Title: GCLM GCS light chain in Gallus gallus [A0A8V0ZPB9]

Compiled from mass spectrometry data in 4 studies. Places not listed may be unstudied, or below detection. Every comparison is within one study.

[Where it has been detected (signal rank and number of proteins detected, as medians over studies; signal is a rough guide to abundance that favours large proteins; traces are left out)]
DT40 cells; no. 990 of 5100 (2 studies, 700 to 1300)
liver; no. 1100 of 5300 (1 study)
brain; no. 1700 of 6300 (1 study)

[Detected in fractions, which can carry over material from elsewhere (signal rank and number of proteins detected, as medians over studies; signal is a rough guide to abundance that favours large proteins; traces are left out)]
DT40 cells, chromatin; no. 1100 of 4200 (1 study)